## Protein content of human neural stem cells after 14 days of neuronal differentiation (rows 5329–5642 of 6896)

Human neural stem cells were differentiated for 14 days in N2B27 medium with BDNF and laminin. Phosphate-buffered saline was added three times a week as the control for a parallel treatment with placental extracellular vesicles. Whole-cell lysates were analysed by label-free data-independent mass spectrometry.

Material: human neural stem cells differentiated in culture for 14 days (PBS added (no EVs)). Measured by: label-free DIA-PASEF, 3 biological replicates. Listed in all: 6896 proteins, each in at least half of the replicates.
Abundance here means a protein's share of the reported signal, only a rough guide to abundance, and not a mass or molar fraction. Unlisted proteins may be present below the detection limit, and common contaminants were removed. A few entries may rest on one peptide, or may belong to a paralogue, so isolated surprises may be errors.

Methylthioribose-1-phosphate isomerase (MRI1): 15 ppm; Caytaxin (ATCAY): 15 ppm; Transducin-like enhancer protein 4 (TLE4): 15 ppm; Ubinuclein-2 (UBN2): 15 ppm; Store-operated calcium entry-associated regulatory factor (SARAF): 15 ppm; G protein-regulated inducer of neurite outgrowth 3 (GPRIN3): 15 ppm; tRNA (guanine(27)-N(2))-dimethyltransferase (TRMT1L): 15 ppm; Amyloid beta precursor protein binding family B member 1 (APBB1): 15 ppm; Long-chain fatty acid transport protein 3 (SLC27A3): 15 ppm; DENN domain-containing protein 4B (DENND4B): 15 ppm; Notchless protein homolog 1 (NLE1): 15 ppm; Calcium/calmodulin-dependent protein kinase type IV (CAMK4): 15 ppm; Death domain-associated protein 6 (DAXX): 15 ppm; Legumain (LGMN): 15 ppm; BRISC and BRCA1-A complex member 1 (BABAM1): 15 ppm; Small kinetochore-associated protein (KNSTRN): 15 ppm; Arginine-hydroxylase NDUFAF5, mitochondrial (NDUFAF5): 15 ppm; Integrin alpha-3 (ITGA3): 15 ppm; Coiled-coil domain-containing protein 25 (CCDC25): 15 ppm; UPF0606 protein KIAA1549L (KIAA1549L): 15 ppm; WD repeat-containing protein 91 (WDR91): 15 ppm; E3 SUMO-protein ligase CBX4 (CBX4): 15 ppm; Thiol S-methyltransferase TMT1A (TMT1A): 15 ppm; Formin-binding protein 1 (FNBP1): 15 ppm; Synemin (SYNM): 15 ppm; Bromodomain adjacent to zinc finger domain protein 2B (BAZ2B): 15 ppm; Protein arginine N-methyltransferase 8 (PRMT8): 15 ppm; Zinc finger CCCH-type antiviral protein 1 (ZC3HAV1): 15 ppm; DNA-directed RNA polymerase I subunit RPA49 (POLR1E): 15 ppm; eIF-2-alpha kinase GCN2 (EIF2AK4): 15 ppm.
Phosphorylase b kinase regulatory subunit alpha, liver isoform (PHKA2): 15 ppm; Delta-like protein 1 (DLL1): 15 ppm; Alpha-1,6-mannosylglycoprotein 6-beta-N-acetylglucosaminyltransferase A (MGAT5): 15 ppm; RRP15-like protein (RRP15): 15 ppm; E3 SUMO-protein ligase ZBED1 (ZBED1): 15 ppm; Biorientation of chromosomes in cell division protein 1 (BOD1): 15 ppm; Laminin subunit alpha-4 (LAMA4): 15 ppm; Protein tweety homolog 2 (TTYH2): 15 ppm; Trinucleotide repeat-containing gene 6B protein (TNRC6B): 15 ppm; Mediator of RNA polymerase II transcription subunit 12 (MED12): 15 ppm; Anthrax toxin receptor 1 (ANTXR1): 15 ppm; Prostaglandin reductase 1 (PTGR1): 15 ppm; Dedicator of cytokinesis protein 6 (DOCK6): 15 ppm; Leptin receptor overlapping transcript-like 1 (LEPROTL1): 15 ppm; Zinc finger FYVE domain-containing protein 16 (ZFYVE16): 15 ppm; CCR4-NOT transcription complex subunit 11 (CNOT11): 15 ppm; Pleckstrin homology domain-containing family M member 2 (PLEKHM2): 15 ppm; Regulator of G-protein signaling 20 (RGS20): 15 ppm; Protein timeless homolog (TIMELESS): 14 ppm; Tyrosine-protein kinase ABL2 (ABL2): 14 ppm; Coilin (COIL): 14 ppm; Ganglioside-induced differentiation-associated protein 2 (GDAP2): 14 ppm; Mediator of RNA polymerase II transcription subunit 8 (MED8): 14 ppm; BEN domain-containing protein 5 (BEND5): 14 ppm; Cdc42-interacting protein 4 (TRIP10): 14 ppm; Glutathione S-transferase Mu 4 (GSTM4): 14 ppm; Magnesium transporter MRS2 homolog, mitochondrial (MRS2): 14 ppm; HAUS augmin-like complex subunit 2 (HAUS2): 14 ppm; Mothers against decapentaplegic homolog 1 (SMAD1): 14 ppm; Cytosolic phospholipase A2 (PLA2G4A): 14 ppm.
Integrator complex subunit 6 (INTS6): 14 ppm; Diacylglycerol O-acyltransferase 1 (DGAT1): 14 ppm; FAD synthase (FLAD1): 14 ppm; Calcium-responsive transactivator (SS18L1): 14 ppm; Transcriptional adapter 3 (TADA3): 14 ppm; LYR motif-containing protein 2 (LYRM2): 14 ppm; Evolutionarily conserved signaling intermediate in Toll pathway, mitochondrial (ECSIT): 14 ppm; Pre-mRNA-splicing factor SLU7 (SLU7): 14 ppm; Zinc finger protein 362 (ZNF362): 14 ppm; Peptide deformylase, mitochondrial (PDF): 14 ppm; Signal peptidase complex catalytic subunit SEC11C (SEC11C): 14 ppm; F-box only protein 11 (FBXO11): 14 ppm; BH3-interacting domain death agonist (BID): 14 ppm; Dymeclin (DYM): 14 ppm; PH and SEC7 domain-containing protein 2 (PSD2): 14 ppm; Magnesium-dependent phosphatase 1 (MDP1): 14 ppm; Cortactin-binding protein 2 (CTTNBP2): 14 ppm; Zinc finger protein with KRAB and SCAN domains 8 (ZKSCAN8): 14 ppm; F-box only protein 21 (FBXO21): 14 ppm; [Pyruvate dehydrogenase (acetyl-transferring)] kinase isozyme 1, mitochondrial (PDK1): 14 ppm; Bax inhibitor 1 (TMBIM6): 14 ppm; Splicing factor Cactin (CACTIN): 14 ppm; D-2-hydroxyglutarate dehydrogenase, mitochondrial (D2HGDH): 14 ppm; 28S rRNA (uridine-N(3))-methyltransferase (SPOUT1): 14 ppm; AN1-type zinc finger protein 5 (ZFAND5): 14 ppm; Zinc transporter SLC39A7 (SLC39A7): 14 ppm; Myc-associated zinc finger protein (MAZ): 14 ppm; General transcription factor IIH subunit 2 (GTF2H2/GTF2H2C): 14 ppm; Myoferlin (MYOF): 14 ppm; Tenascin (TNC): 14 ppm.
Divergent protein kinase domain 1B (DIPK1B): 14 ppm; Adenosine deaminase (ADA): 14 ppm; Death domain-containing protein CRADD (CRADD): 14 ppm; DDB1- and CUL4-associated factor 10 (DCAF10): 14 ppm; Citron Rho-interacting kinase (CIT): 14 ppm; Eukaryotic translation initiation factor 2D (EIF2D): 14 ppm; Stonin-1 (STON1): 14 ppm; Mitotic-spindle organizing protein 1 (MZT1): 14 ppm; Ankyrin repeat and BTB/POZ domain-containing protein 2 (ABTB2): 14 ppm; Reticulon-4 receptor (RTN4R): 14 ppm; Tectonin beta-propeller repeat-containing protein 1 (TECPR1): 14 ppm; SH2B adapter protein 1 (SH2B1): 14 ppm; Tyrosine-protein kinase ABL1 (ABL1): 14 ppm; Krueppel-like factor 13 (KLF13): 14 ppm; DNA polymerase subunit gamma-1 (POLG): 14 ppm; RNA 2'-O-methyltransferase FBLL1 (FBLL1): 14 ppm; Transcription factor Gibbin (AHDC1): 14 ppm; G patch domain-containing protein 11 (GPATCH11): 14 ppm; Solute carrier family 49 member 4 (SLC49A4): 14 ppm; Transmembrane emp24 domain-containing protein 3 (TMED3): 14 ppm; Protocadherin-1 (PCDH1): 14 ppm; Dystrophin (DMD): 14 ppm; ER membrane protein complex subunit 5 (MMGT1): 14 ppm; Rho GTPase-activating protein 33 (ARHGAP33): 14 ppm; UPF0729 protein C18orf32 (C18orf32): 14 ppm; Disks large-associated protein 5 (DLGAP5): 14 ppm; Probable rRNA-processing protein EBP2 (EBNA1BP2): 14 ppm; WD repeat-containing protein 81 (WDR81): 14 ppm; Laminin subunit beta-4 (LAMB4): 14 ppm; Integrator complex subunit 14 (INTS14): 14 ppm.
Serine/threonine-protein phosphatase CPPED1 (CPPED1): 14 ppm; Ankyrin-1 (ANK1): 14 ppm; Phosphatidylinositol-3,5-bisphosphate 3-phosphatase MTMR3 (MTMR3): 14 ppm; Tyrosine-protein phosphatase non-receptor type substrate 1 (SIRPA): 14 ppm; Kelch-like protein 26 (KLHL26): 14 ppm; Serine/threonine-protein kinase VRK3 (VRK3): 14 ppm; Ribosomal RNA-processing protein 8 (RRP8): 14 ppm; Sal-like protein 4 (SALL4): 14 ppm; GPN-loop GTPase 3 (GPN3): 14 ppm; Muskelin (MKLN1): 14 ppm; FYVE, RhoGEF and PH domain-containing protein 1 (FGD1): 14 ppm; Semaphorin-4D (SEMA4D): 14 ppm; Latent-transforming growth factor beta-binding protein 1 (LTBP1): 14 ppm; LIX1-like protein (LIX1L): 14 ppm; Sepiapterin reductase (SPR): 14 ppm; Trafficking protein particle complex subunit 12 (TRAPPC12): 14 ppm; Peptidyl-prolyl cis-trans isomerase FKBP7 (FKBP7): 14 ppm; Syntaxin-2 (STX2): 14 ppm; Dual E2 ubiquitin-conjugating enzyme/E3 ubiquitin-protein ligase BIRC6 (BIRC6): 14 ppm; ORC ubiquitin ligase 1 (OBI1): 14 ppm; rRNA-processing protein FCF1 homolog (FCF1): 14 ppm; Leukocyte receptor cluster member 8 (LENG8): 14 ppm; MAX gene-associated protein (MGA): 14 ppm; Transmembrane protein 132B (TMEM132B): 14 ppm; Ubiquitin carboxyl-terminal hydrolase 28 (USP28): 14 ppm; Sarcoplasmic reticulum histidine-rich calcium-binding protein (HRC): 14 ppm; Centrosomal protein of 131 kDa (CEP131): 14 ppm; Ribonuclease 3 (DROSHA): 14 ppm; Large ribosomal subunit protein mL65 (MRPS30): 14 ppm; E3 ubiquitin-protein ligase UBR1 (UBR1): 14 ppm.
Sequestosome-1 (SQSTM1): 14 ppm; Angiomotin-like protein 2 (AMOTL2): 14 ppm; UPF0235 protein C15orf40 (C15orf40): 14 ppm; Gap junction alpha-1 protein (GJA1): 14 ppm; Growth/differentiation factor 3 (GDF3): 14 ppm; High affinity cationic amino acid transporter 1 (SLC7A1): 14 ppm; Suppressor of IKBKE 1 (SIKE1): 14 ppm; Cadherin-11 (CDH11): 14 ppm; Inhibitor of growth protein 4 (ING4): 14 ppm; Butyrophilin subfamily 2 member A1 (BTN2A1): 14 ppm; Arf-GAP with SH3 domain, ANK repeat and PH domain-containing protein 2 (ASAP2): 14 ppm; Phospholipase DDHD1 (DDHD1): 14 ppm; GPN-loop GTPase 1 (GPN1): 14 ppm; Apolipoprotein E (APOE): 13 ppm; Serine/threonine-protein kinase D2 (PRKD2): 13 ppm; Zinc finger protein 384 (ZNF384): 13 ppm; ATP-dependent RNA helicase DDX19A (DDX19A): 13 ppm; BEN domain-containing protein 3 (BEND3): 13 ppm; Mediator of RNA polymerase II transcription subunit 21 (MED21): 13 ppm; Protein NipSnap homolog 3A (NIPSNAP3A): 13 ppm; Stathmin-3 (STMN3): 13 ppm; Probable ATP-dependent RNA helicase DDX28 (DDX28): 13 ppm; General transcription and DNA repair factor IIH helicase/translocase subunit XPB (ERCC3): 13 ppm; MBT domain-containing protein 1 (MBTD1): 13 ppm; Protein-S-isoprenylcysteine O-methyltransferase (ICMT): 13 ppm; BTB/POZ domain-containing protein KCTD15 (KCTD15): 13 ppm; 1-phosphatidylinositol 4,5-bisphosphate phosphodiesterase eta-1 (PLCH1): 13 ppm; Diphthamide biosynthesis protein 3 (DPH3): 13 ppm; Enhancer of polycomb homolog 1 (EPC1): 13 ppm; SH2B adapter protein 2 (SH2B2): 13 ppm.
Activator of basal transcription 1 (ABT1): 13 ppm; Pantothenate kinase 1 (PANK1): 13 ppm; Fibroblast growth factor receptor 3 (FGFR3): 13 ppm; Spatacsin (SPG11): 13 ppm; Sorting nexin-18 (SNX18): 13 ppm; Small ribosomal subunit protein uS14m (MRPS14): 13 ppm; Ubiquitin-conjugating enzyme E2 G1 (UBE2G1): 13 ppm; E3 ubiquitin-protein ligase listerin (LTN1): 13 ppm; N-terminal Xaa-Pro-Lys N-methyltransferase 1 (NTMT1): 13 ppm; Nucleolar protein 14 (NOP14): 13 ppm; Probable RNA-binding protein 19 (RBM19): 13 ppm; Histone deacetylase 8 (HDAC8): 13 ppm; Mitochondrial ornithine transporter 1 (SLC25A15): 13 ppm; G2/mitotic-specific cyclin-B1 (CCNB1): 13 ppm; Nidogen-1 (NID1): 13 ppm; All-trans-retinol dehydrogenase [NAD(+)] ADH1B (ADH1B): 13 ppm; PHD finger protein 12 (PHF12): 13 ppm; General transcription factor IIH subunit 4 (GTF2H4): 13 ppm; Metabotropic glutamate receptor 3 (GRM3): 13 ppm; U3 small nucleolar RNA-associated protein 15 homolog (UTP15): 13 ppm; Zinc finger FYVE domain-containing protein 26 (ZFYVE26): 13 ppm; Ornithine decarboxylase (ODC1): 13 ppm; Ras GTPase-activating-like protein IQGAP3 (IQGAP3): 13 ppm; Mitochondrial nucleoid-associated protein 1 (MTNAP1): 13 ppm; TSC22 domain family protein 2 (TSC22D2): 13 ppm; Large ribosomal subunit protein uL14m (MRPL14): 13 ppm; Carbonic anhydrase-related protein (CA8): 13 ppm; Segment polarity protein dishevelled homolog DVL-1 (DVL1/DVL1P1): 13 ppm; UPF0488 protein C8orf33 (C8orf33): 13 ppm; WD repeat and coiled-coil-containing protein (WDCP): 13 ppm.
Nitric oxide-associated protein 1 (NOA1): 13 ppm; RIMS-binding protein 2 (RIMBP2): 13 ppm; Clavesin-1 (CLVS1): 13 ppm; Ubiquitin carboxyl-terminal hydrolase 40 (USP40): 13 ppm; Transcription factor SOX-2 (SOX2): 13 ppm; Sterol regulatory element-binding protein 2 (SREBF2): 13 ppm; Transcription factor Sp8 (SP8): 13 ppm; Kinesin-like protein KIF20A (KIF20A): 13 ppm; Kelch-like protein 22 (KLHL22): 13 ppm; Arf-GAP with coiled-coil, ANK repeat and PH domain-containing protein 2 (ACAP2): 13 ppm; Zinc fingers and homeoboxes protein 2 (ZHX2): 13 ppm; WD repeat-containing protein 74 (WDR74): 13 ppm; Enhancer of polycomb homolog 2 (EPC2): 13 ppm; Serine/threonine-protein kinase 38-like (STK38L): 13 ppm; Repulsive guidance molecule B (RGMB): 13 ppm; Epididymis-specific alpha-mannosidase (MAN2B2): 13 ppm; Ribosome-releasing factor 2, mitochondrial (GFM2): 13 ppm; Protein unc-119 homolog A (UNC119): 13 ppm; Coordinator of PRMT5 and differentiation stimulator (COPRS): 13 ppm; Mediator of RNA polymerase II transcription subunit 13-like (MED13L): 13 ppm; Zinc finger protein 280C (ZNF280C): 13 ppm; ATP-dependent RNA helicase DDX55 (DDX55): 13 ppm; NCK-interacting protein with SH3 domain (NCKIPSD): 13 ppm; ATP-binding cassette sub-family D member 1 (ABCD1): 13 ppm; Zinc finger protein 608 (ZNF608): 13 ppm; Histone-lysine N-methyltransferase EZH2 (EZH2): 13 ppm; Integrator complex assembly factor BRAT1 (BRAT1): 13 ppm; Interleukin-1 receptor accessory protein (IL1RAP): 13 ppm; Disco-interacting protein 2 homolog A (DIP2A): 13 ppm; S phase cyclin A-associated protein in the endoplasmic reticulum (SCAPER): 13 ppm.
E3 ubiquitin-protein ligase Praja-1 (PJA1): 13 ppm; R3H domain-containing protein 1 (R3HDM1): 13 ppm; Protein AATF (AATF): 13 ppm; Tyrosine-protein kinase Fer (FER): 13 ppm; Mitochondrial peptide methionine sulfoxide reductase (MSRA): 13 ppm; Ribosome biogenesis regulatory protein homolog (RRS1): 13 ppm; NADH dehydrogenase [ubiquinone] 1 alpha subcomplex subunit 7 (NDUFA7): 13 ppm; PH and SEC7 domain-containing protein 3 (PSD3): 13 ppm; 11-beta-hydroxysteroid dehydrogenase type 2 (HSD11B2): 13 ppm; Peroxisomal membrane protein PEX16 (PEX16): 13 ppm; Leucine-rich repeat-containing protein 41 (LRRC41): 13 ppm; Myosin light chain kinase, smooth muscle (MYLK): 13 ppm; Ectoderm-neural cortex protein 1 (ENC1): 13 ppm; Protein adenylyltransferase SelO, mitochondrial (SELENOO): 13 ppm; Unconventional myosin-Id (MYO1D): 13 ppm; Chromatin accessibility complex protein 1 (CHRAC1): 13 ppm; Nuclear receptor-binding protein 2 (NRBP2): 13 ppm; Centromere protein Q (CENPQ): 13 ppm; Myotubularin-related protein 12 (MTMR12): 13 ppm; Progesterone receptor (PGR): 13 ppm; Ninein (NIN): 13 ppm; Sorting nexin-8 (SNX8): 13 ppm; Cytochrome c oxidase assembly factor 1 homolog (COA1): 13 ppm; Calcium-binding and coiled-coil domain-containing protein 2 (CALCOCO2): 13 ppm; Divergent protein kinase domain 2A (DIPK2A): 13 ppm; E3 ubiquitin-protein ligase RNF213 (RNF213): 13 ppm; DNA excision repair protein ERCC-1 (ERCC1): 13 ppm; U3 small nucleolar ribonucleoprotein protein MPP10 (MPHOSPH10): 13 ppm; Syntaxin-binding protein 4 (STXBP4): 13 ppm; DENN domain-containing protein 11 (DENND11): 13 ppm.
SUZ RNA-binding domain-containing (SZRD1): 13 ppm; Semaphorin-3A (SEMA3A): 13 ppm; Protein eva-1 homolog A (EVA1A): 13 ppm; Transcription initiation factor TFIID subunit 3 (TAF3): 13 ppm; Galectin-related protein (LGALSL): 13 ppm; Peroxisomal ATPase PEX6 (PEX6): 13 ppm; Periostin (POSTN): 13 ppm; DnaJ homolog subfamily C member 21 (DNAJC21): 13 ppm; Sentrin-specific protease 7 (SENP7): 13 ppm; Proline-rich AKT1 substrate 1 (AKT1S1): 13 ppm; Tetratricopeptide repeat protein 7B (TTC7B): 13 ppm; 52 kDa repressor of the inhibitor of the protein kinase (THAP12): 13 ppm; V-set and transmembrane domain-containing protein 2-like protein (VSTM2L): 13 ppm; Serine/threonine-protein phosphatase 6 regulatory subunit 1 (PPP6R1): 13 ppm; BTB/POZ domain-containing protein KCTD2 (KCTD2): 13 ppm; Iron-sulfur cluster assembly enzyme ISCU (ISCU): 13 ppm; Mitofusin-1 (MFN1): 13 ppm; Zinc finger MYND domain-containing protein 11 (ZMYND11): 13 ppm; Oxidation resistance protein 1 (OXR1): 13 ppm; WD repeat-containing protein 46 (WDR46): 13 ppm; Transcription initiation factor IIE subunit beta (GTF2E2): 13 ppm; RING finger protein 11 (RNF11): 13 ppm; Leucine-rich repeats and immunoglobulin-like domains protein 2 (LRIG2): 13 ppm; Transcription factor E2F3 (E2F3): 12 ppm; DnaJ homolog subfamily C member 1 (DNAJC1): 12 ppm; mRNA-capping enzyme (RNGTT): 12 ppm; Interferon regulatory factor 2-binding protein 2 (IRF2BP2): 12 ppm; Serine/threonine-protein kinase 10 (STK10): 12 ppm; Rho GTPase-activating protein 23 (ARHGAP23): 12 ppm; E3 ubiquitin-protein ligase RNF138 (RNF138): 12 ppm.
Four and a half LIM domains protein 2 (FHL2): 12 ppm; Nucleoporin NUP42 (NUP42): 12 ppm; E3 ubiquitin-protein ligase MSL2 (MSL2): 12 ppm; Raftlin (RFTN1): 12 ppm; BRI3-binding protein (BRI3BP): 12 ppm; Transcription regulator protein BACH1 (BACH1): 12 ppm; E3 ubiquitin-protein ligase RNF181 (RNF181): 12 ppm; DNA excision repair protein ERCC-5 (ERCC5): 12 ppm; Phospholipid phosphatase 1 (PLPP1): 12 ppm; Acid-sensing ion channel 1 (ASIC1): 12 ppm; Ribosomal RNA-processing protein 7 homolog A (RRP7A): 12 ppm; Cyclin-dependent kinase 4 (CDK4): 12 ppm; Protein S100-A10 (S100A10): 12 ppm; Homeobox-containing protein 1 (HMBOX1): 12 ppm.